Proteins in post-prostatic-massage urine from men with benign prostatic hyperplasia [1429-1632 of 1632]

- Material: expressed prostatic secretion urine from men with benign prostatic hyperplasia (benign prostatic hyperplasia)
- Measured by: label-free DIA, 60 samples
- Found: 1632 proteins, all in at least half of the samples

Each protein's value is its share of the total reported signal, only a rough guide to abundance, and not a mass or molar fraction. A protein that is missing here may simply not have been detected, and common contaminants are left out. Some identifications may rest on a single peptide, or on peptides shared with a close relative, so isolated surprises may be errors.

ACO2 (Aconitate hydratase, mitochondrial) [Q99798]: 10 ppm, found in 52 of 60; SAMM50 (Sorting and assembly machinery component 50 homolog) [Q9Y512]: 10 ppm, found in 36 of 60; TARS1 (Threonine--tRNA ligase 1, cytoplasmic) [P26639]: 10 ppm, found in 41 of 60; VAMP3 (Vesicle-associated membrane protein 3) [Q15836]: 10 ppm, found in 31 of 60; SNCG (Gamma-synuclein) [O76070]: 10 ppm, found in 51 of 60; GSTT1 (Glutathione S-transferase theta-1) [P30711]: 10 ppm, found in 50 of 60; PAXX (Protein PAXX) [Q9BUH6]: 10 ppm, found in 47 of 60; SPTAN1 (Spectrin alpha chain, non-erythrocytic 1) [Q13813]: 10 ppm, found in 45 of 60; GNG5 (Guanine nucleotide-binding protein G(I)/G(S)/G(O) subunit gamma-5) [P63218]: 10 ppm, found in 30 of 60; MFGE8 (Lactadherin) [Q08431]: 10 ppm, found in 51 of 60; XPNPEP1 (Xaa-Pro aminopeptidase 1) [Q9NQW7]: 10 ppm, found in 53 of 60; APMAP (Adipocyte plasma membrane-associated protein) [Q9HDC9]: 10 ppm, found in 38 of 60; NCSTN (Nicastrin) [Q92542]: 10 ppm, found in 50 of 60; IL18 (Interleukin-18) [Q14116]: 10 ppm, found in 47 of 60; GNPTG (N-acetylglucosamine-1-phosphotransferase subunit gamma) [Q9UJJ9]: 10 ppm, found in 41 of 60; LILRA6 (Leukocyte immunoglobulin-like receptor subfamily A member 6) [Q6PI73]: 10 ppm, found in 48 of 60; PGM3 (Phosphoacetylglucosamine mutase) [O95394]: 10 ppm, found in 32 of 60; PSMB2 (Proteasome subunit beta type-2) [P49721]: 10 ppm, found in 37 of 60; AMPH (Amphiphysin) [P49418]: 9.9 ppm, found in 38 of 60; ALDH4A1 (Delta-1-pyrroline-5-carboxylate dehydrogenase, mitochondrial) [P30038]: 9.9 ppm, found in 43 of 60; MUC5AC (Mucin-5AC) [P98088]: 9.9 ppm, found in 40 of 60; ICAM3 (Intercellular adhesion molecule 3) [P32942]: 9.8 ppm, found in 39 of 60; LIFR (Leukemia inhibitory factor receptor) [P42702]: 9.8 ppm, found in 44 of 60.
RAP1A (Ras-related protein Rap-1A) [P62834]: 9.7 ppm, found in 45 of 60; CYB5A (Cytochrome b5) [P00167]: 9.7 ppm, found in 43 of 60; DSP (Desmoplakin) [P15924]: 9.7 ppm, found in 43 of 60; DYNLRB2/DYNLRB1 (Dynein light chain roadblock-type 2) [Q8TF09]: 9.6 ppm, found in 40 of 60; SNED1 (Sushi, nidogen and EGF-like domain-containing protein 1) [Q8TER0]: 9.5 ppm, found in 46 of 60; TFPI (Tissue factor pathway inhibitor) [P10646]: 9.4 ppm, found in 37 of 60; CHI3L1 (Chitinase-3-like protein 1) [P36222]: 9.3 ppm, found in 38 of 60; CD74 (HLA class II histocompatibility antigen gamma chain) [P04233]: 9.2 ppm, found in 37 of 60; RPL12 (Large ribosomal subunit protein uL11) [P30050]: 9.2 ppm, found in 40 of 60; NAAA (N-acylethanolamine-hydrolyzing acid amidase) [Q02083]: 9.1 ppm, found in 41 of 60; ADAMTSL2 (ADAMTS-like protein 2) [Q86TH1]: 9.1 ppm, found in 45 of 60; MMP2 (72 kDa type IV collagenase) [P08253]: 9 ppm, found in 41 of 60; LGALS1 (Galectin-1) [P09382]: 8.9 ppm, found in 34 of 60; TNR (Tenascin-R) [Q92752]: 8.9 ppm, found in 39 of 60; ATP6V1F (V-type proton ATPase subunit F) [Q16864]: 8.6 ppm, found in 32 of 60; HLA-DRA (HLA class II histocompatibility antigen, DR alpha chain) [P01903]: 8.6 ppm, found in 41 of 60; EIF2S3 (Eukaryotic translation initiation factor 2 subunit 3) [P41091]: 8.6 ppm, found in 43 of 60; MTAP (S-methyl-5'-thioadenosine phosphorylase) [Q13126]: 8.5 ppm, found in 49 of 60; NDRG3 (Protein NDRG3) [Q9UGV2]: 8.5 ppm, found in 34 of 60; PSMD14 (26S proteasome non-ATPase regulatory subunit 14) [O00487]: 8.4 ppm, found in 32 of 60; C4BPA (C4b-binding protein alpha chain) [P04003]: 8.3 ppm, found in 38 of 60; RPS3A (Small ribosomal subunit protein eS1) [P61247]: 8.3 ppm, found in 32 of 60; MYO6 (Unconventional myosin-VI) [Q9UM54]: 8.2 ppm, found in 53 of 60.
RAB29 (Ras-related protein Rab-7L1) [O14966]: 8.1 ppm, found in 46 of 60; FKBP4 (Peptidyl-prolyl cis-trans isomerase FKBP4) [Q02790]: 8.1 ppm, found in 41 of 60; MYO1B (Unconventional myosin-Ib) [O43795]: 8.1 ppm, found in 40 of 60; GPT (Alanine aminotransferase 1) [P24298]: 8.1 ppm, found in 41 of 60; PCDH7 (Protocadherin-7) [O60245]: 8 ppm, found in 31 of 60; NUDT4 (Diphosphoinositol polyphosphate phosphohydrolase 2) [Q9NZJ9]: 8 ppm, found in 36 of 60; NCKAP1 (Nck-associated protein 1) [Q9Y2A7]: 8 ppm, found in 37 of 60; CANX (Calnexin) [P27824]: 7.9 ppm, found in 51 of 60; NIT1 (Deaminated glutathione amidase) [Q86X76]: 7.9 ppm, found in 49 of 60; TBCB (Tubulin-folding cofactor B) [Q99426]: 7.9 ppm, found in 41 of 60; MUC4 (Mucin-4) [Q99102]: 7.9 ppm, found in 31 of 60; ALPI (Intestinal-type alkaline phosphatase) [P09923]: 7.8 ppm, found in 35 of 60; CLEC7A (C-type lectin domain family 7 member A) [Q9BXN2]: 7.8 ppm, found in 46 of 60; TMEM192 (Transmembrane protein 192) [Q8IY95]: 7.8 ppm, found in 36 of 60; CNDP1 (Beta-Ala-His dipeptidase) [Q96KN2]: 7.8 ppm, found in 39 of 60; KLC4 (Kinesin light chain 4) [Q9NSK0]: 7.7 ppm, found in 35 of 60; EFHD2 (EF-hand domain-containing protein D2) [Q96C19]: 7.7 ppm, found in 30 of 60; LAMC2 (Laminin subunit gamma-2) [Q13753]: 7.7 ppm, found in 34 of 60; RAD23B (UV excision repair protein RAD23 homolog B) [P54727]: 7.6 ppm, found in 31 of 60; SLC5A12 (Sodium-coupled monocarboxylate transporter 2) [Q1EHB4]: 7.6 ppm, found in 49 of 60; PTPN18 (Tyrosine-protein phosphatase non-receptor type 18) [Q99952]: 7.6 ppm, found in 44 of 60; ZMPSTE24 (CAAX prenyl protease 1 homolog) [O75844]: 7.6 ppm, found in 35 of 60; TFRC (Transferrin receptor protein 1) [P02786]: 7.6 ppm, found in 36 of 60.
LXN (Latexin) [Q9BS40]: 7.6 ppm, found in 45 of 60; SARS1 (Serine--tRNA ligase, cytoplasmic) [P49591]: 7.6 ppm, found in 51 of 60; TYRP1 (5,6-dihydroxyindole-2-carboxylic acid oxidase) [P17643]: 7.6 ppm, found in 35 of 60; SKP1 (S-phase kinase-associated protein 1) [P63208]: 7.5 ppm, found in 36 of 60; GPD1 (Glycerol-3-phosphate dehydrogenase [NAD(+)], cytoplasmic) [P21695]: 7.5 ppm, found in 33 of 60; PSMD13 (26S proteasome non-ATPase regulatory subunit 13) [Q9UNM6]: 7.4 ppm, found in 32 of 60; IGFBP1 (Insulin-like growth factor-binding protein 1) [P08833]: 7.4 ppm, found in 31 of 60; TTLL12 (Tubulin--tyrosine ligase-like protein 12) [Q14166]: 7.3 ppm, found in 32 of 60; TLN1 (Talin-1) [Q9Y490]: 7.3 ppm, found in 48 of 60; TPT1 (Translationally-controlled tumor protein) [P13693]: 7.3 ppm, found in 50 of 60; DBN1 (Drebrin) [Q16643]: 7.3 ppm, found in 41 of 60; AMY2A (Pancreatic alpha-amylase) [P04746]: 7.3 ppm, found in 36 of 60; OAS2 (2'-5'-oligoadenylate synthase 2) [P29728]: 7.2 ppm, found in 36 of 60; CMPK1 (UMP-CMP kinase) [P30085]: 7.2 ppm, found in 35 of 60; GP1BB (Platelet glycoprotein Ib beta chain) [P13224]: 7.1 ppm, found in 39 of 60; C4BPB (C4b-binding protein beta chain) [P20851]: 7.1 ppm, found in 33 of 60; MUC6 (Mucin-6) [Q6W4X9]: 7.1 ppm, found in 38 of 60; ROCK2/ROCK1 (Rho-associated protein kinase 2) [O75116]: 7.1 ppm, found in 41 of 60; NAGPA (N-acetylglucosamine-1-phosphodiester alpha-N-acetylglucosaminidase) [Q9UK23]: 7 ppm, found in 42 of 60; HLA-DQB1 (HLA class II histocompatibility antigen, DQ beta 1 chain) [P01920]: 7 ppm, found in 31 of 60; SEMA7A (Semaphorin-7A) [O75326]: 6.9 ppm, found in 45 of 60; SCRN2 (Secernin-2) [Q96FV2]: 6.9 ppm, found in 32 of 60; DAB2 (Disabled homolog 2) [P98082]: 6.8 ppm, found in 37 of 60.
NIBAN2 (Protein Niban 2) [Q96TA1]: 6.8 ppm, found in 30 of 60; MPZL2 (Myelin protein zero-like protein 2) [O60487]: 6.8 ppm, found in 39 of 60; ARHGEF10L (Rho guanine nucleotide exchange factor 10-like protein) [Q9HCE6]: 6.7 ppm, found in 43 of 60; IDH2 (Isocitrate dehydrogenase [NADP], mitochondrial) [P48735]: 6.7 ppm, found in 35 of 60; GLUD1 (Glutamate dehydrogenase 1, mitochondrial) [P00367]: 6.7 ppm, found in 45 of 60; MT-CO2 (Cytochrome c oxidase subunit 2) [P00403]: 6.7 ppm, found in 39 of 60; PLIN3 (Perilipin-3) [O60664]: 6.6 ppm, found in 35 of 60; CPPED1 (Serine/threonine-protein phosphatase CPPED1) [Q9BRF8]: 6.5 ppm, found in 36 of 60; FCRL1 (Fc receptor-like protein 1) [Q96LA6]: 6.5 ppm, found in 31 of 60; SLC23A1 (Solute carrier family 23 member 1) [Q9UHI7]: 6.5 ppm, found in 38 of 60; SCARA5 (Scavenger receptor class A member 5) [Q6ZMJ2]: 6.4 ppm, found in 46 of 60; OIT3 (Oncoprotein-induced transcript 3 protein) [Q8WWZ8]: 6.4 ppm, found in 34 of 60; NACA (Nascent polypeptide-associated complex subunit alpha, muscle-specific form) [E9PAV3]: 6.4 ppm, found in 38 of 60; ADAM15 (Disintegrin and metalloproteinase domain-containing protein 15) [Q13444]: 6.3 ppm, found in 31 of 60; ARF6 (ADP-ribosylation factor 6) [P62330]: 6.3 ppm, found in 33 of 60; NUDT5 (ADP-sugar pyrophosphatase) [Q9UKK9]: 6.3 ppm, found in 42 of 60; RENBP (N-acylglucosamine 2-epimerase) [P51606]: 6.2 ppm, found in 42 of 60; DCTN1 (Dynactin subunit 1) [Q14203]: 6.2 ppm, found in 33 of 60; YKT6 (Synaptobrevin homolog YKT6) [O15498]: 6.1 ppm, found in 38 of 60; RTCB (RNA-splicing ligase RtcB homolog) [Q9Y3I0]: 6.1 ppm, found in 42 of 60; CPB2 (Carboxypeptidase B2) [Q96IY4]: 6 ppm, found in 40 of 60; LRRC40 (Leucine-rich repeat-containing protein 40) [Q9H9A6]: 5.9 ppm, found in 40 of 60; CLTC (Clathrin heavy chain 1) [Q00610]: 5.9 ppm, found in 33 of 60.
MANSC1 (MANSC domain-containing protein 1) [Q9H8J5]: 5.9 ppm, found in 31 of 60; FRK (Tyrosine-protein kinase FRK) [P42685]: 5.9 ppm, found in 44 of 60; NHERF2 (Na(+)/H(+) exchange regulatory cofactor NHE-RF2) [Q15599]: 5.9 ppm, found in 38 of 60; FGL1 (Fibrinogen-like protein 1) [Q08830]: 5.8 ppm, found in 36 of 60; IFI30 (Gamma-interferon-inducible lysosomal thiol reductase) [P13284]: 5.8 ppm, found in 31 of 60; NOTCH1 (Neurogenic locus notch homolog protein 1) [P46531]: 5.7 ppm, found in 44 of 60; MVB12A (Multivesicular body subunit 12A) [Q96EY5]: 5.7 ppm, found in 31 of 60; SLC3A1 (Amino acid transporter heavy chain SLC3A1) [Q07837]: 5.7 ppm, found in 32 of 60; C4B (Complement C4-B) [P0C0L5]: 5.7 ppm, found in 31 of 60; HARS1 (Histidine--tRNA ligase, cytoplasmic) [P12081]: 5.7 ppm, found in 40 of 60; AMN (Protein amnionless) [Q9BXJ7]: 5.7 ppm, found in 37 of 60; HSPA9 (Stress-70 protein, mitochondrial) [P38646]: 5.6 ppm, found in 31 of 60; GPLD1 (Phosphatidylinositol-glycan-specific phospholipase D) [P80108]: 5.6 ppm, found in 32 of 60; CRB3 (Protein crumbs homolog 3) [Q9BUF7]: 5.6 ppm, found in 32 of 60; SUSD1 (Sushi domain-containing protein 1) [Q6UWL2]: 5.6 ppm, found in 38 of 60; HADH (Hydroxyacyl-coenzyme A dehydrogenase, mitochondrial) [Q16836]: 5.5 ppm, found in 45 of 60; DIP2B (Disco-interacting protein 2 homolog B) [Q9P265]: 5.5 ppm, found in 30 of 60; PCK2 (Phosphoenolpyruvate carboxykinase [GTP], mitochondrial) [Q16822]: 5.5 ppm, found in 34 of 60; SCAMP2 (Secretory carrier-associated membrane protein 2) [O15127]: 5.4 ppm, found in 33 of 60; PTGFRN (Prostaglandin F2 receptor negative regulator) [Q9P2B2]: 5.4 ppm, found in 35 of 60; SLC12A3 (Solute carrier family 12 member 3) [P55017]: 5.4 ppm, found in 32 of 60; AIFM1 (Apoptosis-inducing factor 1, mitochondrial) [O95831]: 5.4 ppm, found in 34 of 60; FLRT2 (Leucine-rich repeat transmembrane protein FLRT2) [O43155]: 5.3 ppm, found in 33 of 60.
PPP2R1A (Serine/threonine-protein phosphatase 2A 65 kDa regulatory subunit A alpha isoform) [P30153]: 5.3 ppm, found in 31 of 60; LHB (Lutropin subunit beta) [P01229]: 5.2 ppm, found in 32 of 60; ACE2 (Angiotensin-converting enzyme 2) [Q9BYF1]: 5.2 ppm, found in 32 of 60; SDK1 (Protein sidekick-1) [Q7Z5N4]: 5.2 ppm, found in 41 of 60; GOLIM4 (Golgi integral membrane protein 4) [O00461]: 5 ppm, found in 31 of 60; GANAB (Neutral alpha-glucosidase AB) [Q14697]: 5 ppm, found in 40 of 60; TOM1 (Target of Myb1 membrane trafficking protein) [O60784]: 4.9 ppm, found in 34 of 60; PFKL (ATP-dependent 6-phosphofructokinase, liver type) [P17858]: 4.9 ppm, found in 33 of 60; CAMK2B/CAMK2G (Calcium/calmodulin-dependent protein kinase type II subunit beta) [Q13554]: 4.9 ppm, found in 37 of 60; RAB43 (Ras-related protein Rab-43) [Q86YS6]: 4.8 ppm, found in 32 of 60; GMPPA (Mannose-1-phosphate guanylyltransferase regulatory subunit alpha) [Q96IJ6]: 4.7 ppm, found in 31 of 60; STXBP1 (Syntaxin-binding protein 1) [P61764]: 4.7 ppm, found in 43 of 60; TAMALIN (Protein TAMALIN) [Q7Z6J2]: 4.6 ppm, found in 37 of 60; BAG3 (BAG family molecular chaperone regulator 3) [O95817]: 4.6 ppm, found in 38 of 60; SLC22A23 (Solute carrier family 22 member 23) [A1A5C7]: 4.6 ppm, found in 32 of 60; NPTN (Neuroplastin) [Q9Y639]: 4.5 ppm, found in 39 of 60; DNAJA1 (DnaJ homolog subfamily A member 1) [P31689]: 4.5 ppm, found in 34 of 60; ARPC1A (Actin-related protein 2/3 complex subunit 1A) [Q92747]: 4.5 ppm, found in 32 of 60; KIF13B (Kinesin-like protein KIF13B) [Q9NQT8]: 4.4 ppm, found in 37 of 60; PRDX3 (Thioredoxin-dependent peroxide reductase, mitochondrial) [P30048]: 4.4 ppm, found in 35 of 60; HAAO (3-hydroxyanthranilate 3,4-dioxygenase) [P46952]: 4.4 ppm, found in 38 of 60; NRXN3 (Neurexin-3) [Q9Y4C0]: 4.3 ppm, found in 35 of 60; RO60 (RNA-binding protein RO60) [P10155]: 4.3 ppm, found in 41 of 60.
CXADR (Coxsackievirus and adenovirus receptor) [P78310]: 4.3 ppm, found in 32 of 60; TMEM132A (Transmembrane protein 132A) [Q24JP5]: 4.1 ppm, found in 37 of 60; QARS1 (Glutamine--tRNA ligase) [P47897]: 4 ppm, found in 34 of 60; PTGES3 (Prostaglandin E synthase 3) [Q15185]: 3.9 ppm, found in 33 of 60; PRKCD (Protein kinase C delta type) [Q05655]: 3.8 ppm, found in 37 of 60; PSMB9 (Proteasome subunit beta type-9) [P28065]: 3.8 ppm, found in 31 of 60; SRPX (Sushi repeat-containing protein SRPX) [P78539]: 3.8 ppm, found in 46 of 60; FRRS1 (Ferric-chelate reductase 1) [Q6ZNA5]: 3.8 ppm, found in 36 of 60; PLS1 (Plastin-1) [Q14651]: 3.8 ppm, found in 37 of 60; SCNN1G (Epithelial sodium channel subunit gamma) [P51170]: 3.8 ppm, found in 34 of 60; WIPF2 (WAS/WASL-interacting protein family member 2) [Q8TF74]: 3.8 ppm, found in 36 of 60; PLEC (Plectin) [Q15149]: 3.7 ppm, found in 38 of 60; SEC31A (Protein transport protein Sec31A) [O94979]: 3.7 ppm, found in 37 of 60; IL2RB (Interleukin-2 receptor subunit beta) [P14784]: 3.7 ppm, found in 33 of 60; GNA13 (Guanine nucleotide-binding protein subunit alpha-13) [Q14344]: 3.4 ppm, found in 39 of 60; ITIH3 (Inter-alpha-trypsin inhibitor heavy chain H3) [Q06033]: 3.4 ppm, found in 32 of 60; PSMD3 (26S proteasome non-ATPase regulatory subunit 3) [O43242]: 3.3 ppm, found in 35 of 60; TRAPPC3 (Trafficking protein particle complex subunit 3) [O43617]: 3.2 ppm, found in 32 of 60; RPS8 (Small ribosomal subunit protein eS8) [P62241]: 3.2 ppm, found in 37 of 60; ARL3 (ADP-ribosylation factor-like protein 3) [P36405]: 3.1 ppm, found in 36 of 60; WARS1 (Tryptophan--tRNA ligase, cytoplasmic) [P23381]: 3.1 ppm, found in 36 of 60; ERP29 (Endoplasmic reticulum resident protein 29) [P30040]: 3.1 ppm, found in 36 of 60; HNRNPR/SYNCRIP (Heterogeneous nuclear ribonucleoprotein R) [O43390]: 3.1 ppm, found in 35 of 60.
RPL13 (Large ribosomal subunit protein eL13) [P26373]: 3.1 ppm, found in 34 of 60; KITLG (Kit ligand) [P21583]: 3 ppm, found in 34 of 60; ATG5 (Autophagy protein 5) [Q9H1Y0]: 3 ppm, found in 31 of 60; CACYBP (Calcyclin-binding protein) [Q9HB71]: 3 ppm, found in 36 of 60; GBE1 (1,4-alpha-glucan-branching enzyme) [Q04446]: 2.9 ppm, found in 31 of 60; TRHDE (Thyrotropin-releasing hormone-degrading ectoenzyme) [Q9UKU6]: 2.8 ppm, found in 35 of 60; RAB9A (Ras-related protein Rab-9A) [P51151]: 2.7 ppm, found in 33 of 60; SCARF1 (Scavenger receptor class F member 1) [Q14162]: 2.6 ppm, found in 33 of 60; RABGGTA (Geranylgeranyl transferase type-2 subunit alpha) [Q92696]: 2.6 ppm, found in 34 of 60; ARL1 (ADP-ribosylation factor-like protein 1) [P40616]: 2.4 ppm, found in 32 of 60; PMM2 (Phosphomannomutase 2) [O15305]: 2.4 ppm, found in 30 of 60; UCHL5 (Ubiquitin carboxyl-terminal hydrolase isozyme L5) [Q9Y5K5]: 2.2 ppm, found in 32 of 60; SNX12 (Sorting nexin-12) [Q9UMY4]: 2 ppm, found in 30 of 60; ANGPTL3 (Angiopoietin-related protein 3) [Q9Y5C1]: 2 ppm, found in 30 of 60; NPHS2 (Podocin) [Q9NP85]: 1.9 ppm, found in 34 of 60; ANXA10 (Annexin A10) [Q9UJ72]: 1.9 ppm, found in 33 of 60; IFT25 (Intraflagellar transport protein 25 homolog) [Q9Y547]: 1.7 ppm, found in 37 of 60; CES2 (Cocaine esterase) [O00748]: 1.4 ppm, found in 36 of 60; ARFGEF2/ARFGEF1 (Brefeldin A-inhibited guanine nucleotide-exchange protein 2) [Q9Y6D5]: 1.3 ppm, found in 32 of 60; CPT1A (Carnitine O-palmitoyltransferase 1, liver isoform) [P50416]: 1 ppm, found in 33 of 60.